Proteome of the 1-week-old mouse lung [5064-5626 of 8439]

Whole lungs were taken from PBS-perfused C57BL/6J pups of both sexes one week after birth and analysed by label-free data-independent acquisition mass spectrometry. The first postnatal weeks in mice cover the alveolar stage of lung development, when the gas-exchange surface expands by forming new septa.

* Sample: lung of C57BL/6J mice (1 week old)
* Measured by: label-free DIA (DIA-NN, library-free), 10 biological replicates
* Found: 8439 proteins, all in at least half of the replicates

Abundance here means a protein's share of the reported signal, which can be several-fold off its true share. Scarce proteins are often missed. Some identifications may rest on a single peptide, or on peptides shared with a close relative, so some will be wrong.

* Coq7; 12 ppm
* Qsox2; 12 ppm
* Pnpla8; 12 ppm
* Celsr3; 12 ppm
* Acp5; 12 ppm
* Sh2d4a; 12 ppm
* Exosc5; 12 ppm
* Fam3a; 12 ppm
* Gp1bb; 12 ppm, seen in 9 of 10
* Plcb1; 12 ppm
* Trappc9; 12 ppm
* Glmn; 12 ppm
* Rybp; 12 ppm
* Dnaaf10; 12 ppm
* Itga4; 12 ppm
* Upf2; 12 ppm
* Rps6kb2; 12 ppm
* Meak7; 12 ppm
* Aida; 12 ppm
* Fam76b; 12 ppm
* Mrpl44; 12 ppm
* Tmem201; 12 ppm
* Tox4; 12 ppm
* Champ1; 12 ppm
* Upk3b; 12 ppm
* Sbf1; 12 ppm
* Uhrf2; 12 ppm
* Tmem41b; 12 ppm
* Kit; 12 ppm
* Znf503; 12 ppm
* Dock10; 12 ppm
* Acad12; 12 ppm
* Cog8; 12 ppm
* Cdr2l; 12 ppm
* Wdfy4; 12 ppm
* Abcc3; 12 ppm
* Vill; 12 ppm
* Castor1; 12 ppm
* Zfyve1; 12 ppm
* Snx33; 12 ppm
* Heatr3; 12 ppm
* Ubl3; 12 ppm
* Rfc3; 12 ppm
* Vps37c; 12 ppm
* Inpp5d; 12 ppm
* Tpte; 12 ppm, seen in 7 of 10
* Map7; 12 ppm
* Mrps7; 12 ppm
* Ipo8; 12 ppm
* Exoc3l4; 12 ppm
* Dhrs13; 12 ppm
* Dusp23; 12 ppm
* Ddr2; 12 ppm
* Dnajc19; 12 ppm
* Sorl1; 12 ppm
* Sp3; 12 ppm
* Q9CWU4 – UPF0690 protein C1orf52 homolog; 12 ppm
* Dnaja4; 12 ppm
* Agfg2; 12 ppm
* Kyat1; 12 ppm
* Fbxl20; 12 ppm
* Surf6; 12 ppm
* Mrpl18; 12 ppm
* Chpt1; 12 ppm
* Fer; 12 ppm
* Tm4sf1; 12 ppm
* Traf2; 12 ppm
* Siglec5; 12 ppm, seen in 7 of 10
* Gtpbp2; 12 ppm, seen in 9 of 10
* Elp4; 12 ppm
* Prkce; 12 ppm
* Q3TQI7 – Splicing factor C9orf78 homolog; 12 ppm
* Cdk12; 12 ppm
* Smpdl3a; 12 ppm
* Dpyd; 11 ppm
* Rabl3; 11 ppm
* Art3; 11 ppm
* Txlnb; 11 ppm, seen in 6 of 10
* Tacc2; 11 ppm
* Csnk1e; 11 ppm
* Prodh; 11 ppm
* Rab11fip1; 11 ppm
* Syf2; 11 ppm, seen in 9 of 10
* Trabd; 11 ppm
* Arhgef5; 11 ppm
* Pola1; 11 ppm
* Plekhh2; 11 ppm
* Ube2j1; 11 ppm
* Pdp1; 11 ppm
* Phf12; 11 ppm, seen in 8 of 10
* Arb2a; 11 ppm
* Pus1; 11 ppm
* Sbno1; 11 ppm
* Uba7; 11 ppm
* Rftn1; 11 ppm
* Mrgbp; 11 ppm
* Lama1; 11 ppm
* Edem3; 11 ppm
* Tor1a; 11 ppm
* Rad18; 11 ppm, seen in 9 of 10
* Mmp14; 11 ppm
* Map4k1; 11 ppm, seen in 8 of 10
* Decr2; 11 ppm
* Elf1; 11 ppm
* Atg4b; 11 ppm
* Mrps35; 11 ppm
* Spata18; 11 ppm
* Cog2; 11 ppm
* Adgra2; 11 ppm
* Kif14; 11 ppm
* Osbpl1a; 11 ppm
* Tfb1m; 11 ppm, seen in 9 of 10
* Ubr3; 11 ppm
* Tsr1; 11 ppm
* Prex2; 11 ppm
* Myo10; 11 ppm
* Gm28269; 11 ppm, seen in 7 of 10
* Zfp37; 11 ppm
* Otud6b; 11 ppm
* Olfml2a; 11 ppm, seen in 8 of 10
* Lsm1; 11 ppm
* Pcmtd2; 11 ppm
* Arid2; 11 ppm
* Pdzd2; 11 ppm
* Dram2; 11 ppm
* Taf12; 11 ppm
* Scaf4; 11 ppm
* Fbxo4; 11 ppm
* Ephb2; 11 ppm
* Tek; 11 ppm
* Ddx27; 11 ppm
* Setd1a; 11 ppm
* Mgat2; 11 ppm
* Ubr7; 11 ppm
* Hmbox1; 11 ppm
* Adh7; 11 ppm
* Ankle2; 11 ppm
* Pus10; 11 ppm
* Efnb2; 11 ppm
* Gps2; 11 ppm
* Sting1; 11 ppm
* Pdzd8; 11 ppm
* Tbx3; 11 ppm
* Gap43; 11 ppm
* Akt3; 11 ppm
* Stambp; 11 ppm
* Nudt7; 11 ppm
* Erg28; 11 ppm
* Mis12; 11 ppm, seen in 8 of 10
* Ccdc121rt1; 11 ppm
* Alkbh5; 11 ppm
* Fndc3a; 11 ppm
* Nol4l; 11 ppm
* Washc2; 11 ppm
* Phka1; 11 ppm, seen in 9 of 10
* Eloa; 11 ppm
* Mtcl2; 11 ppm
* Slc35f6; 11 ppm
* Tbx5; 11 ppm
* Utp4; 11 ppm
* Slc9a1; 11 ppm
* Mfsd1; 11 ppm, seen in 7 of 10
* Mef2a; 11 ppm
* Ccz1; 11 ppm
* Tnrc6b; 11 ppm
* Igkv4-57; 11 ppm
* Ipo11; 11 ppm
* Grap; 11 ppm
* Leprot; 11 ppm
* Tfeb; 11 ppm
* Acsl3; 11 ppm
* Tbc1d22a; 11 ppm
* Wrnip1; 11 ppm
* Esrp1; 11 ppm
* Dgkh; 11 ppm
* Dpp7; 11 ppm
* Lpgat1; 11 ppm
* Ctla2a; 11 ppm, seen in 9 of 10
* Chchd10; 11 ppm, seen in 8 of 10
* Tcn2; 11 ppm
* Mapk12; 11 ppm
* Msln; 11 ppm
* Numbl; 11 ppm
* Bcl9l; 11 ppm
* Urm1; 11 ppm
* Itgax; 11 ppm
* Mrps26; 11 ppm
* Cfap36; 11 ppm
* Trio; 11 ppm
* Tulp3; 11 ppm
* Ascc1; 11 ppm
* Wdr36; 11 ppm
* Tmcc2; 11 ppm
* Tmem63a; 11 ppm
* Upk1b; 11 ppm
* Rsf1; 11 ppm
* Chm; 11 ppm
* Nol7; 11 ppm
* Mrps18b; 11 ppm
* Eif4e2; 11 ppm
* Rps6ka5; 11 ppm
* Mrpl53; 11 ppm
* Natd1; 11 ppm
* Kcmf1; 11 ppm
* Susd1; 11 ppm
* Akap11; 11 ppm
* Ntpcr; 11 ppm
* Zzef1; 11 ppm
* Inf2; 11 ppm
* Nfkbia; 11 ppm
* Rtkn2; 11 ppm
* Tcf12; 11 ppm
* Rtl8b; 11 ppm
* Tbl1xr1; 11 ppm
* Alkbh6; 11 ppm
* Tax1bp1; 11 ppm
* Pycr1; 11 ppm
* Glmp; 11 ppm
* Tcf7; 11 ppm
* Sorbs2; 11 ppm
* Pi4k2b; 11 ppm
* Guf1; 11 ppm
* H2-DMb2; 11 ppm
* Rbm47; 11 ppm
* Rasl12; 11 ppm
* Mcm3ap; 11 ppm
* Rbsn; 11 ppm
* Arhgap44; 11 ppm
* Serinc1; 11 ppm
* Cwc25; 11 ppm
* Txn2; 11 ppm
* Nedd1; 11 ppm
* Mical2; 11 ppm
* Emg1; 11 ppm
* Dnajb2; 11 ppm
* Dap3; 11 ppm
* Tigar; 11 ppm
* Szrd1; 11 ppm
* Dgat1; 11 ppm
* Arl5a; 11 ppm
* Dgka; 11 ppm
* 4932415D10Rik; 11 ppm
* Ctbs; 11 ppm
* Eps8; 11 ppm
* Mrpl55; 11 ppm
* Plxna4; 11 ppm
* Dennd5a; 11 ppm
* Rrs1; 11 ppm
* Klc3; 11 ppm
* Rrp1b; 11 ppm
* Wac; 11 ppm
* Thap11; 11 ppm
* Mthfs; 11 ppm
* Bysl; 11 ppm
* Avl9; 11 ppm
* Mrpl19; 11 ppm
* Mrpl3; 11 ppm
* Mrpl34; 11 ppm
* Mgp; 11 ppm
* Dym; 11 ppm
* Taf15; 11 ppm
* Gca; 11 ppm
* Phf6; 11 ppm
* Nbn; 11 ppm
* Supv3l1; 11 ppm
* Parp4; 11 ppm
* Mrps15; 11 ppm
* Iglv1; 11 ppm, seen in 8 of 10
* Nmt2; 11 ppm
* Dcx; 11 ppm
* Otulinl; 11 ppm
* Nostrin; 11 ppm
* Selenos; 11 ppm
* Dhx35; 11 ppm, seen in 5 of 10
* Rpl7l1; 11 ppm
* Fchsd2; 11 ppm
* Med25; 11 ppm
* Micu1; 11 ppm
* Aph1a; 11 ppm
* Vamp2; 11 ppm
* Actl6b; 11 ppm, seen in 6 of 10
* Mvd; 11 ppm
* Itfg1; 11 ppm
* Axl; 11 ppm
* Rasal2; 11 ppm
* Oxsm; 11 ppm
* G6pc3; 11 ppm
* Optn; 11 ppm
* Plcb4; 11 ppm
* P04945 – Ig kappa chain V-VI region NQ2-6.1; 11 ppm
* Rabl2; 11 ppm
* Dync2h1; 11 ppm
* Ehmt1; 11 ppm
* Xiap; 11 ppm
* Bmper; 11 ppm
* Tut4; 11 ppm
* Trim12c; 11 ppm
* Q8K039 – Uncharacterized protein KIAA1143 homolog; 10 ppm
* Wbp4; 10 ppm
* Mrpl15; 10 ppm
* Pak1; 10 ppm
* Rap1gap; 10 ppm
* Itm2a; 10 ppm
* Sumf1; 10 ppm
* Aktip; 10 ppm
* Kat7; 10 ppm
* Olfm4; 10 ppm
* Heatr5b; 10 ppm
* Tdrd7; 10 ppm
* Armh3; 10 ppm
* Samd9l; 10 ppm
* Efr3a; 10 ppm
* Ror1; 10 ppm
* Mif4gd; 10 ppm
* Pola2; 10 ppm
* Tie1; 10 ppm
* Stx2; 10 ppm
* Stard3nl; 10 ppm
* Map1lc3a; 10 ppm
* Ncaph; 10 ppm
* Rhbdf1; 10 ppm
* Znf185; 10 ppm
* Cldnd1; 10 ppm
* Trmt6; 10 ppm
* Q8C5K5 – Uncharacterized protein CXorf38 homolog; 10 ppm
* Kctd5; 10 ppm
* Muc2; 10 ppm, seen in 6 of 10
* Golm1; 10 ppm
* Acsm3; 10 ppm
* Morc3; 10 ppm
* Ankrd46; 10 ppm, seen in 9 of 10
* Parp14; 10 ppm
* Bbx; 10 ppm
* Pdzd11; 10 ppm
* Isg20l2; 10 ppm
* Lgi3; 10 ppm
* Ppip5k2; 10 ppm
* Prps1l1; 10 ppm, seen in 9 of 10
* Apom; 10 ppm
* Gfm2; 10 ppm
* Ppil4; 10 ppm
* Ppcdc; 10 ppm
* P2rx7; 10 ppm
* Samd4b; 10 ppm
* Mrpl41; 10 ppm
* Nelfe; 10 ppm
* Chaf1a; 10 ppm
* Ptprj; 10 ppm
* Arhgap23; 10 ppm
* Osbpl6; 10 ppm
* Golga1; 10 ppm
* Plpp7; 10 ppm, seen in 6 of 10
* Eva1b; 10 ppm
* Cfd; 10 ppm
* Nrp2; 10 ppm
* Igfbp5; 10 ppm
* Frmd6; 10 ppm
* Man2a2; 10 ppm
* Uvrag; 10 ppm
* Prepl; 10 ppm
* Smarcd3; 10 ppm
* Pcmtd1; 10 ppm
* Jmy; 10 ppm
* Rabep1; 10 ppm
* Arhgef11; 10 ppm
* Arfip2; 10 ppm
* Ddx41; 10 ppm
* Dhx38; 10 ppm
* Cuedc1; 10 ppm, seen in 8 of 10
* Bcl10; 10 ppm
* Ppm1h; 10 ppm, seen in 8 of 10
* Sigirr; 10 ppm
* Ugt1a7; 10 ppm
* Micu2; 10 ppm
* Vav1; 10 ppm
* Fgfr1op2; 10 ppm
* Adcy6; 10 ppm
* Htatip2; 10 ppm
* Ap3b2; 10 ppm, seen in 5 of 10
* Tcp11l2; 10 ppm
* Alg9; 10 ppm
* Kbtbd11; 10 ppm
* Mcee; 10 ppm
* Ythdc1; 10 ppm, seen in 9 of 10
* Rpp30; 10 ppm
* Chst2; 10 ppm
* Wdr3; 10 ppm
* Synrg; 10 ppm
* Trappc10; 10 ppm
* Dclk2; 10 ppm, seen in 6 of 10
* Otud7b; 10 ppm
* Uhrf1; 10 ppm
* Rmc1; 10 ppm
* Ints6; 10 ppm
* Sdf4; 10 ppm
* Bptf; 10 ppm
* Cdk17; 10 ppm
* Was; 10 ppm
* Arrb2; 10 ppm
* Ubac1; 10 ppm
* Elf2; 10 ppm
* Sema4c; 10 ppm
* Scfd2; 10 ppm
* Flrt3; 10 ppm
* Txndc15; 10 ppm
* Pex3; 10 ppm
* Mettl16; 10 ppm
* Spns1; 10 ppm
* Hdhd5; 9.9 ppm
* Mcf2; 9.9 ppm
* Brsk1; 9.9 ppm, seen in 7 of 10
* H2-Aa; 9.9 ppm
* Med10; 9.9 ppm
* Tnip1; 9.9 ppm
* Slc4a2; 9.9 ppm
* Naprt; 9.9 ppm
* Tarbp2; 9.9 ppm
* Dnajc5; 9.9 ppm
* Nop10; 9.9 ppm
* Rapgef1; 9.9 ppm
* B3glct; 9.9 ppm
* Sugp1; 9.9 ppm
* Pih1d1; 9.9 ppm
* Pnisr; 9.8 ppm
* Hirip3; 9.8 ppm
* Brpf3; 9.8 ppm
* C1qa; 9.8 ppm
* Terf2; 9.8 ppm
* Trip13; 9.8 ppm
* Tsc22d2; 9.8 ppm
* Xpnpep3; 9.8 ppm
* Riok3; 9.8 ppm, seen in 9 of 10
* Taok2; 9.8 ppm
* Fam83h; 9.8 ppm
* Chlsn; 9.8 ppm
* Mdn1; 9.8 ppm
* Virma; 9.8 ppm
* Vps50; 9.8 ppm
* Lrrc1; 9.8 ppm
* Kifbp; 9.8 ppm
* Mycbp2; 9.8 ppm
* Sgce; 9.8 ppm
* Zmat2; 9.8 ppm
* Nos3; 9.7 ppm
* Pof1b; 9.7 ppm
* Prss34; 9.7 ppm
* Spryd7; 9.7 ppm
* Itgal; 9.7 ppm
* Stx18; 9.7 ppm
* Fam210b; 9.7 ppm
* Ssbp3; 9.7 ppm
* Oard1; 9.7 ppm
* Ints2; 9.7 ppm
* Dcp1a; 9.7 ppm
* Mrpl2; 9.7 ppm
* Ppp2r2d; 9.7 ppm, seen in 8 of 10
* Faim; 9.7 ppm
* Ints12; 9.7 ppm
* Lsg1; 9.7 ppm
* Frmd5; 9.7 ppm
* Smpd1; 9.7 ppm
* Tmem176b; 9.7 ppm
* Il1rap; 9.7 ppm
* Stk38l; 9.6 ppm
* Smyd1; 9.6 ppm, seen in 8 of 10
* Myo1f; 9.6 ppm
* Mrpl46; 9.6 ppm
* Eif2d; 9.6 ppm
* Dmap1; 9.6 ppm
* Egfem1; 9.6 ppm
* Vmn1r68; 9.6 ppm, seen in 7 of 10
* Dbndd2; 9.6 ppm
* Crtc3; 9.6 ppm
* Senp7; 9.6 ppm
* Focad; 9.6 ppm
* Lhpp; 9.6 ppm
* Srbd1; 9.6 ppm
* Sarm1; 9.6 ppm, seen in 6 of 10
* Hycc1; 9.6 ppm
* Oxnad1; 9.6 ppm
* Ring1; 9.6 ppm
* Tbrg4; 9.6 ppm
* Syde1; 9.6 ppm
* Brat1; 9.6 ppm
* Abhd10; 9.6 ppm
* Ppp2r5b; 9.6 ppm
* Extl2; 9.6 ppm
* Nol3; 9.5 ppm
* Mrpl10; 9.5 ppm
* Pdxp; 9.5 ppm
* Cdk14; 9.5 ppm
* Abi2; 9.5 ppm
* Atg16l1; 9.5 ppm
* Xpc; 9.5 ppm
* Eif4enif1; 9.5 ppm
* Pomp; 9.5 ppm
* Sdc4; 9.5 ppm
* Med22; 9.5 ppm
* Arhgef10; 9.5 ppm
* Ggct; 9.5 ppm
* Rreb1; 9.5 ppm, seen in 9 of 10
* Cmklr1; 9.5 ppm
* Tbc1d14; 9.5 ppm, seen in 7 of 10
* Psmd10; 9.5 ppm
* Atpaf1; 9.5 ppm
* Ccdc71; 9.5 ppm, seen in 5 of 10
* Tmem35a; 9.5 ppm
* Bet1l; 9.5 ppm
* Ubr2; 9.5 ppm
* Smg6; 9.5 ppm
* Slc38a10; 9.5 ppm
* Phactr2; 9.5 ppm
* Ift25; 9.5 ppm
* Mindy2; 9.5 ppm
* Cuedc2; 9.5 ppm
* Unc93b1; 9.4 ppm
* Sema3c; 9.4 ppm
* Mrpl39; 9.4 ppm
* Nemf; 9.4 ppm
* Atp7a; 9.4 ppm
* Cd109; 9.4 ppm
* Ipo13; 9.4 ppm
* Cyp2d22; 9.4 ppm
* Kidins220; 9.4 ppm
* Arhgef25; 9.4 ppm
* Mrpl1; 9.4 ppm
* Kdm2a; 9.4 ppm
* Wdr47; 9.4 ppm
* Irgm2; 9.4 ppm
* Hectd4; 9.4 ppm
* Atpaf2; 9.4 ppm
* Tha1; 9.4 ppm
* Rac3; 9.4 ppm, seen in 9 of 10
* Snx30; 9.4 ppm
* Shfl; 9.3 ppm
* Arhgef40; 9.3 ppm
* Dcaf1; 9.3 ppm
* Mideas; 9.3 ppm
* Prim2; 9.3 ppm
* Cers6; 9.3 ppm
* Tia1; 9.3 ppm
* Tmem186; 9.3 ppm, seen in 7 of 10
* Ctsk; 9.3 ppm
* Abcc1; 9.3 ppm
* Pithd1; 9.3 ppm
* Zfand2b; 9.3 ppm
* Flad1; 9.3 ppm
* Med12; 9.3 ppm
* Smg1; 9.3 ppm
* Mrpl32; 9.3 ppm
* Vipas39; 9.3 ppm
* Chd8; 9.3 ppm
* Rpp25l; 9.3 ppm
* Rngtt; 9.3 ppm
* Slc4a4; 9.3 ppm
* Lsr; 9.2 ppm
* Mrpl16; 9.2 ppm
* Dock2; 9.2 ppm
* Plscr4; 9.2 ppm
* Plcxd2; 9.2 ppm, seen in 9 of 10
* Ccnt1; 9.2 ppm, seen in 8 of 10
* Cyld; 9.2 ppm
* Abcb8; 9.2 ppm